SMYD2 – N-lysine methyltransferase SMYD2 in Homo sapiens

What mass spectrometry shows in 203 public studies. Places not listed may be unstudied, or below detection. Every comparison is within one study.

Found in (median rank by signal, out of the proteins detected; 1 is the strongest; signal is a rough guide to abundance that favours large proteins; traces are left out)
  interventricular septum [rank 1500 of 5400 (1 study)]
  cultured breast cell line [rank 1800 of 6900 (1 study)]
  heart [rank 1500 of 4200 (1 study)]
  right ventricle myocardium [rank 1200 of 2600 (1 study)]
  myocardium [rank 1300 of 2800 (1 study)]
  heart left ventricle [rank 1900 of 5500 (3 studies, 820 to 2500)]
  MEL202 R625G-DEG cells [rank 2200 of 7900 (1 study)]
  left ventricle [rank 1800 of 5000 (5 studies, 1300 to 2500)]
  left ventricle myocardium [rank 1300 of 2700 (2 studies, 1100 to 1500)]
  mammary epithelial and breast cancer cell lines [rank 1700 of 4300 (1 study)]
  AsPC-1 cells [rank 2400 of 6700 (1 study)]
  HPAC cells [rank 2400 of 6100 (1 study)]
  cardiac organoids [rank 2500 of 6600 (1 study)]
  Caco-2 cells [rank 2700 of 6800 (3 studies, 2300 to 2900)]
  MDA-MB-468 cells [rank 3500 of 11000 (1 study)]
  skeletal muscle [rank 2300 of 4400 (4 studies, 1900 to 2900)]
  Caco-2 cells (Homo sapiens with Severe acute respiratory syndrome coronavirus 2) [rank 2700 of 6100 (2 studies, 2400 to 3100)]
  HaCaT cells (Homo sapiens with Human alphaherpesvirus 1) [rank 2600 of 5800 (1 study)]
  T-ALL cells [rank 3000 of 7500 (1 study)]
  SNU-C5 cells (Homo sapiens with Escherichia coli) [rank 3400 of 9100 (1 study)]
  lymphoma cell lines [rank 3400 of 9100 (1 study)]
  MOLM-13 cells [rank 2300 of 3800 (1 study)]
  renal proximal tubular epithelial cells [rank 3200 of 7500 (1 study)]
  BeWo b30 cells [rank 2300 of 4000 (1 study)]
  SNU-C5 cells [rank 3300 of 8000 (1 study)]
  1321N1 cells [rank 3900 of 11000 (1 study)]
  renal proximal tubular epithelial cells (Homo sapiens with BK polyomavirus) [rank 3200 of 7500 (1 study)]
  low-grade serous ovarian cancer cells [rank 2200 of 3400 (1 study)]
  MCF7 and T47D cells [rank 3200 of 7400 (1 study)]
  urothelial cells (Homo sapiens with BK polyomavirus) [rank 3300 of 7500 (1 study)]
  soleus muscle [rank 2300 of 3600 (1 study)]
  LS180 cells [rank 4000 of 11000 (1 study)]
  MFM223 and MDA-MB-231 cells [rank 3200 of 6900 (1 study)]
  urothelial cells [rank 3400 of 7500 (1 study)]
  T47D cells [rank 3000 of 5900 (1 study)]
  iPSC-derived cardiomyocytes [rank 2600 of 4600 (2 studies, 2200 to 3200)]
  VL-17A cells [rank 3100 of 6100 (1 study)]
  Huh7 cells (Homo sapiens with Severe acute respiratory syndrome coronavirus 2) [rank 2600 of 4200 (1 study)]
  1BR3-hTERT cells [rank 3500 of 7400 (1 study)]
  SW480 cells [rank 3900 of 8200 (4 studies, 3500 to 4900)]
  A375 cells [rank 3900 of 8000 (3 studies, 3500 to 5200)]
  SK-MEL-28 cells [rank 4500 of 11000 (1 study)]
  ovarian clear cell carcinoma cells [rank 3400 of 6100 (1 study)]
  DAOY cells [rank 3700 of 7000 (1 study)]
  RKO cells [rank 3700 of 7200 (2 studies, 2400 to 5100)]
  22Rv1 cells [rank 3100 of 5100 (1 study)]
  Calu-3 cells [rank 3800 of 7400 (2 studies, 3800 to 3900)]
  trophoblast stem cells [rank 2900 of 4400 (1 study)]
  H460 cells [rank 3700 of 6500 (1 study)]
  kidney tubular epithelial cells [rank 4400 of 9200 (1 study)]
  U2OS cells [rank 4000 of 7600 (7 studies, 2300 to 5600)]
  LS1034 cells [rank 4100 of 7900 (1 study)]
  OECM-1 cells [rank 3800 of 6700 (1 study)]
  Huh7 cells [rank 4400 of 9000 (4 studies, 4200 to 4800)]
  HaCaT cells [rank 3900 of 7100 (2 studies, 2500 to 5400)]
  Merkel cell carcinoma xenograft tumor (Homo sapiens with Mus musculus) [rank 4800 of 11000 (1 study)]
  prostate cancer organoids [rank 4000 of 7100 (1 study)]
  colorectal cancer organoids [rank 3800 of 6300 (2 studies, 3000 to 4500)]
  Jurkat cells [rank 4000 of 7100 (8 studies, middle half 3600 to 4300)]
  BT40 cells [rank 3200 of 4600 (1 study)]
  HFFF2 cells (Homo sapiens with Human betaherpesvirus 5) [rank 3900 of 6800 (1 study)]
  COR-L24 cells [rank 4400 of 8500 (1 study)]
  NCI-H1975 cells [rank 4300 of 7900 (1 study)]
  glioblastoma cells [rank 4100 of 7200 (1 study)]
  A-498 cells [rank 4200 of 7400 (1 study)]
  Huh7 cells (Homo sapiens with MERS coronavirus) [rank 4000 of 6900 (1 study)]
  SW1990 cells [rank 4100 of 7000 (1 study)]
  umbilical vein endothelial cells [rank 3900 of 6500 (1 study)]
  Calu-3 cells (Homo sapiens with Severe acute respiratory syndrome coronavirus 2) [rank 4200 of 7400 (3 studies, 3800 to 4500)]
  HFFF2 cells [rank 4000 of 6700 (1 study)]
  GSC456 glioblastoma stem cells [rank 4100 of 7000 (1 study)]
  HAP1 cells [rank 4000 of 6700 (2 studies, 3500 to 4600)]
  cancer cell lines [rank 4000 of 6600 (1 study)]
  embryoid bodies [rank 4700 of 8900 (1 study)]
  Panc 10.05 cells [rank 3700 of 5500 (1 study)]
  HCT116 cells [rank 4400 of 7800 (5 studies, 4000 to 4700)]
  KM12L4a cells [rank 3800 of 5600 (1 study)]
  MDA-MB-231 cells [rank 4100 of 6500 (10 studies, middle half 3400 to 4300)]
  KM12C cells [rank 4100 of 6800 (1 study)]
  DLD-1 cells [rank 4900 of 9300 (2 studies, 4400 to 5300)]
  BLM cells [rank 4500 of 7700 (1 study)]
  MIA PaCa-2 cells [rank 4000 of 6100 (1 study)]
  KM12SM cells [rank 4200 of 6700 (1 study)]
  AML cells [rank 3800 of 5700 (1 study)]
  K562 cells [rank 4400 of 7400 (8 studies, middle half 4000 to 4700)]
  A549 cells [rank 4600 of 8100 (8 studies, middle half 3800 to 5700)]
  bone marrow mesenchymal stem cells [rank 4300 of 7100 (1 study)]
  SW620 cells [rank 4300 of 6800 (3 studies, 3800 to 4500)]
  HT-1080 cells [rank 4900 of 8900 (1 study)]
  LM2 cells [rank 4400 of 7400 (1 study)]
  NALM-6 cells [rank 4700 of 8100 (1 study)]
  A549-ACE2 cells (Homo sapiens with Severe acute respiratory syndrome coronavirus 2) [rank 4100 of 6300 (1 study)]
  foreskin fibroblasts [rank 4900 of 8800 (1 study)]
  A549-ACE2 cells [rank 4200 of 6300 (1 study)]
  liver spheroids [rank 4000 of 5900 (1 study)]
  U-87 MG cells [rank 4500 of 7400 (1 study)]
  LPS141 cells [rank 4800 of 8200 (1 study)]
  SK-N-BE(2) cells [rank 4100 of 6000 (1 study)]
  cancer-associated fibroblasts [rank 4200 of 6400 (1 study)]
  hTERT RPE-1 cells [rank 4500 of 7100 (1 study)]
  MCF7 cells [rank 4700 of 7800 (5 studies, 3900 to 5300)]
  MCF10A cells [rank 4600 of 7400 (3 studies, 4500 to 5600)]
  KCNR cells [rank 5000 of 8700 (1 study)]
  HFFF-TERT fibroblasts (Homo sapiens with Human betaherpesvirus 5) [rank 4500 of 7000 (2 studies, 4200 to 4700)]
  prefrontal cortex [rank 4900 of 8500 (1 study)]
  IMR-90 cells [rank 4600 of 7500 (1 study)]
  NCI-H2030 cells [rank 4800 of 7900 (1 study)]
  SK-MEL-147 cells [rank 4800 of 8000 (1 study)]
  SH-SY5Y cells [rank 5300 of 9400 (3 studies, 5200 to 5400)]
  SK-MEL-2 cells [rank 4900 of 8000 (1 study)]
  HEK293 cells [rank 4900 of 7900 (8 studies, middle half 4300 to 5200)]
  PC-3 cells [rank 4800 of 7600 (3 studies, 4600 to 5800)]
  HepG2 cells [rank 5000 of 8200 (6 studies, 4000 to 6400)]
  NCI-H660 cells [rank 5400 of 9500 (1 study)]
  A431 cells [rank 5000 of 8000 (2 studies, 4500 to 5500)]
  osteosarcoma cells [rank 4700 of 7100 (1 study)]
  BT-549 cells [rank 4800 of 7500 (1 study)]
  Flp-In T-REx 293 cells [rank 5100 of 8300 (1 study)]
  U937 cells [rank 4800 of 7300 (1 study)]
  HEK293T cells [rank 4800 of 7300 (9 studies, middle half 3500 to 5100)]
  ARPE-19 cells [rank 5100 of 8300 (1 study)]
  placenta barrier model [rank 4900 of 7200 (1 study)]
  osteoblasts [rank 4800 of 7100 (1 study)]
  HEK293 Flp-In cells [rank 5300 of 8400 (1 study)]
  QBI-293 cells [rank 4800 of 7000 (1 study)]
  BT-20 cells [rank 5200 of 8100 (1 study)]
  Mast97 cells [rank 5500 of 8700 (1 study)]
  HMy2.C1R cells [rank 5200 of 7700 (1 study)]
  trophectoderm-like cells [rank 5600 of 8600 (1 study)]
  embryonic stem cells [rank 5800 of 8900 (1 study)]
  PANC-1 cells [rank 5700 of 8500 (2 studies, 5600 to 5900)]
  MM.1S cells [rank 5700 of 8300 (1 study)]
  MAST109 cells [rank 6000 of 8700 (1 study)]
  T-REx-293 cells [rank 6200 of 8900 (1 study)]
  D283 Med cells [rank 6600 of 9600 (1 study)]

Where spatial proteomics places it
  cytosol [U2OS cells, HEK293 cells, SGBS preadipocytes, iPSC-CMs, CFBE41o- cells]

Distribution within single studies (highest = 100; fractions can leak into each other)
  biliary tract cancer cell lines 100, autonomic ganglia cancer cell lines 83, kidney cancer cell lines 79, thyroid cancer cells 70, down to bone cancer cell lines 34
  HCC1187 cells 100, SK-BR-3 cells 95, HCC1569 cells 78, HCC1954 cells 75, down to MCF7 cells 50
  T47D cells 100, HCC1143 cells 80, BT-20 cells 70, MDA-MB-157 cells 60, down to MCF7 cells 35
  left ventricle 100, right atrium 1
  RKO cells 100, HT-29 cells 71, induced pluripotent stem cells 17
  embryoid bodies 100, foreskin fibroblasts 90, embryonic stem cells 53
  SUP-B15 cells 100, 697 cells 91, Kasumi-2 cells 82, MHH-CALL-3 cells 77, down to COG-LL-394h cells 23
  COR-L24 cells 100, TT cells 30, KYSE-270 cells 19, SU.86.86 cells 8
  SK-N-AS cells 100, Jurkat cells 50, CAL-33 cells 29, HEK293T cells 23
  U2OS cells 100, HEK293T cells 70, RPE1 cells 58, HCT116 cells 55
  HuH-6 cells 100, Hep3B cells 70, Huh7 cells 65, HepG2 cells 47, down to HLE cells 8
  AsPC-1 cells 100, HPAC cells 96, Panc 10.05 cells 34, SW1990 cells 31, down to PANC-1 cells 23
  Huh-6 cells 100, Hep3B cells 69, Huh7 cells 65, HepG2 cells 47, down to PH5CH-LTm cells 7
  fractions of HEK293T cells: whole 100, microsomes 69, REEP5-positive ER membrane vesicles 53

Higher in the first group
  EBV infection (2 days) vs uninfected, in primary B cells isolated from human peripheral blood and cultured: 1.5x (n=3)
  EBV infection (4 days) vs uninfected, in primary B cells isolated from human peripheral blood and cultured: 3x (n=3)
  EBV infection (7 days) vs uninfected, in primary B cells isolated from human peripheral blood and cultured: 2.9x (n=3)
  EBV infection (14 days) vs uninfected, in primary B cells isolated from human peripheral blood and cultured: 2.8x (n=3)
  EBV infection (28 days) vs uninfected, in primary B cells isolated from human peripheral blood and cultured: 2.5x (n=3)
  embryoid body differentiation vs undifferentiated stem cells, in embryoid bodies differentiated from human H9 embryonic stem cells vs human H9 embryonic stem cells: 1.9x (n=3)
  embryoid body differentiation vs undifferentiated stem cells, in embryoid bodies differentiated from human HS980 embryonic stem cells vs human HS980 embryonic stem cells: 1.8x (n=3)
  ATP5F1B knockout vs wild type, in human HEK293 cells: quantified only in ATP5F1B KO (n=3)
  day 7 of neuronal induction vs undifferentiated iPSCs, in human iPSC-derived cells carrying doxycycline-inducible NGN2, cultured feeder-free: 1.9x (n=3)
  day 14 of neuronal induction vs undifferentiated iPSCs, in human iPSC-derived cells carrying doxycycline-inducible NGN2, cultured feeder-free: 2x (n=3)
  day 60 vs day 5 of maturation, wild type, in human iPSC-derived cardiomyocytes: 16x (n=3)
  day 60 vs day 5 of maturation, cTnC D65A mutant, in human iPSC-derived cardiomyocytes: 3.6x (n=3)
  day 17 of differentiation vs day 0, in human induced pluripotent stem cells differentiated into keratinocytes in culture: 1.7x (n=5)
  passage 0 vs day 17 of differentiation, in human induced pluripotent stem cells differentiated into keratinocytes in culture: 2x (n=5)
  day 3 of neuronal differentiation vs undifferentiated iPSCs, in human KOLF2.1J iPSCs differentiated into neurons in culture: 2.6x (n=5)
  day 7 of neuronal differentiation vs undifferentiated iPSCs, in human KOLF2.1J iPSCs differentiated into neurons in culture: 2.6x (n=5)
  day 10 of neuronal differentiation vs undifferentiated iPSCs, in human KOLF2.1J iPSCs differentiated into neurons in culture: 2.4x (n=5)
  day 14 of neuronal differentiation vs undifferentiated iPSCs, in human KOLF2.1J iPSCs differentiated into neurons in culture: 3x (n=5); this study has 2 more such comparisons
  hepatocellular carcinoma tumor vs adjacent non-tumor tissue, in liver tissue from patients with hepatocellular carcinoma: 2.9x (n=124)
  hepatocellular carcinoma tumor vs adjacent non-tumorous liver, in immune cell-depleted cell pellets (tumor, hepatocyte and stromal cells) from liver tissue of patients with hepatocellular carcinoma: 2.2x (n=29)
  enlarged cells vs contact-inhibited cells, both in palbociclib for 6 days, in human RPE1 cells arrested in G1 with palbociclib: 1.4x (n=3)

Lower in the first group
  6 Gy irradiation (48 h) vs untreated, in PBRM1 knockout cells, in human 1BR3-hTERT immortalized fibroblasts: 1.5x (n=2)
  FBL knockdown vs scrambled control, 96 h, in cultured human cells: 1.5x (n=3)
  14 days of differentiation (PBS) vs undifferentiated, in human neural stem cells differentiated in culture for 14 days vs human neural stem cells in culture: 2.2x (n=3)
  invasive carcinoma vs FOXJ1-negative epithelium, in laser-microdissected epithelial cells from human fallopian tube lesions and high-grade serous carcinoma: 1.9x (n=6)
  5 µM FRB44 vs untreated, in patient-derived GNS166 glioma stem cells cultured as adherent neural stem cell cultures: 1.7x (n=4)
  5 µM FRB56 vs untreated, in patient-derived GNS166 glioma stem cells cultured as adherent neural stem cell cultures: 2x (n=4)
  auxin-induced UPF1 depletion (24 h) vs DMSO, in human HCT116 cells with auxin-inducible degron-tagged UPF1: 1.5x (n=4)
  KRAS G13D vs wild-type KRAS expression, in human HEK293 Flp-In T-REx cells with tetracycline-induced KRAS-APEX2 fusion: 2.2x (n=3)
  hypoxia (1% O2, 1 week) vs normoxia (21% O2), in human HEK293 wild-type cells: quantified only in Normoxia (n=3)
  chronic heat stress 39 °C for 4 days vs 37 °C, wild type, in human HEK293T cells: 1.5x (n=3)
  chronic heat stress 39 °C for 1 day vs 37 °C, Hsp90α knockout, in human HEK293T cells: 2.3x (n=3)
  chronic heat stress 39 °C for 4 days vs 37 °C, Hsp90α knockout, in human HEK293T cells: 1.7x (n=3)
  chronic heat stress 39 °C for 4 days vs 37 °C, Hsp90β knockout, in human HEK293T cells: 1.6x (n=3)
  PNPLA3-I148M vs wild-type PNPLA3, in human Hep3B hepatoma cells with endogenous PNPLA3 (HiBiT-tagged): 1.3x (n=8)
  PNPLA3-I148M vs wild-type PNPLA3, both treated with oleic acid for 16 h, in human Hep3B hepatoma cells with endogenous PNPLA3 (HiBiT-tagged): 1.6x (n=8)
  narciclasine (24 h) vs DMSO, in human HMC3 microglial cells: 2.4x (n=3)
  iPSC 201B7 vs parental dermal fibroblasts, in human induced pluripotent stem cells 201B7 vs human dermal fibroblasts HDF1388 in culture: quantified only in Fibroblasts (n=3)
  E14 (1 µM, 18 h) vs DMSO, in human MM.1S multiple myeloma cells: 2.6x (n=4)
  CDS2 knockout vs control sgRNA, in human NCI-H2030 lung cancer cells: 1.8x (n=4)
  5 uM brequinar (24 h) vs DMSO, in human PaTu-8902 pancreatic cancer cells: 1.5x (n=3)
  compound T (48 h) vs DMSO, in human PC3 cells: 1.6x (n=3)
  day 3 vs day 0 of neuronal induction, 2D culture, in human ReNcell neural stem cells differentiated into neurons: 1.6x (n=2)
  day 8 vs day 0 of neuronal induction, 2D culture, in human ReNcell neural stem cells differentiated into neurons: 2.5x (n=2)
  day 18 vs day 0 of neuronal induction, 2D culture, in human ReNcell neural stem cells differentiated into neurons: 2.5x (n=2)
  10 µM TBBPA vs DMSO (8 days), in in vitro differentiated human SGBS adipocytes: 1.8x (n=4)
  10 µM TCBPA vs DMSO (8 days), in in vitro differentiated human SGBS adipocytes: 1.5x (n=4)
  differentiation for 10 days vs undifferentiated, wild type, in human SH-SY5Y neuroblastoma cells: 2.2x (n=3)
  acidic pH 6.4 vs pH 7.4, both in hypoxia, in human SW1222 colorectal cancer cells: 1.8x (n=3)
  SW620 vs SW480 cells, in human SW620 colorectal adenocarcinoma cells vs human SW480 colorectal adenocarcinoma cells: 1.3x (n=3)
  DON plus prostratin vs untreated, in human U1 promonocytic cells latently infected with HIV-1: 1.5x (n=3)

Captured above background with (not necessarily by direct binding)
  C-terminally FLAG-HA-tagged FAM98A pull-down vs parental cells without construct, in anti-FLAG pull-downs from human HEK Flp-In T-REx 293 cells: 3.5x (n=3)
  APEX2-ULK1 vs APEX2 alone, both with non-targeting siRNA, in APEX2 proximity-labelling streptavidin pull-downs from human HEK293 Flp-In T-REx cells: 3.8x (n=3)
  APEX2-ULK1 vs APEX2 alone, both with FIP200 siRNA, in APEX2 proximity-labelling streptavidin pull-downs from human HEK293 Flp-In T-REx cells: 4.5x (n=3)
  EV RNA-tagged pull-down vs control, 3 h co-incubation, in RNA-binding protein pull-downs from human Jurkat T cells co-incubated with EVs from RBE cells: quantified only in EV RNA 3 h (n=3)
  EV RNA-tagged pull-down vs control, 5 h co-incubation, in RNA-binding protein pull-downs from human Jurkat T cells co-incubated with EVs from RBE cells: quantified only in EV RNA 5 h (n=3)

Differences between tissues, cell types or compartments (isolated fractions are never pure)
  primary adipocytes vs stromal vascular fraction, in Homo sapiens: 2.2x higher (n=7)
  nucleus vs cytosol, resting cells, in Homo sapiens CD4+ T cells: 4.1x lower (n=3)
  membrane/organelle fraction vs cytosol, resting cells, in Homo sapiens CD4+ T cells: 3.1x lower (n=3)
  FOXJ1-positive vs FOXJ1-negative epithelium, in laser-microdissected epithelial cells from human fallopian tube lesions and high-grade serous carcinoma: 1.7x higher (n=25)
  foreskin fibroblasts vs HS980 embryonic stem cells, in Homo sapiens: 1.6x higher (n=3)
  microsomes vs cell lysate, in human HEK293T cells expressing cleavable epitope-tagged REEP5: 1.4x lower (n=3)
  microsomes vs cell lysate, in human HEK293T cells expressing cleavable epitope-tagged SEC61b: 1.5x lower (n=3)
  HepG2 cells vs PH5CH hepatocytes, in Homo sapiens: 3.8x higher (n=3)
  HT-29 cells vs iPSCs, in Homo sapiens: 4.3x higher (n=3)
  RKO cells vs iPSCs, in Homo sapiens: 6.1x higher (n=3)